== Muconate cycloisomerase I (catB), Pseudomonas aeruginosa ==

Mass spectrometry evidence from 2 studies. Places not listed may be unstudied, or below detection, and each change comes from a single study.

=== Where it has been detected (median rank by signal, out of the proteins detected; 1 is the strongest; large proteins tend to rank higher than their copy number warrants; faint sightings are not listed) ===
- pellicle biofilm: #340 of 1800 (1 study)

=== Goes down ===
- Pseudomonas aeruginosa UCBPP-PA14 cells in MOPS minimal medium; 24 h carbon starvation (after nitrogen starvation) vs 48 h nitrogen starvation: 4.5× (n=4)
- Pseudomonas aeruginosa UCBPP-PA14 cells in MOPS minimal medium; nutrient-replete growth vs 48 h nitrogen starvation: 9.2× (n=4)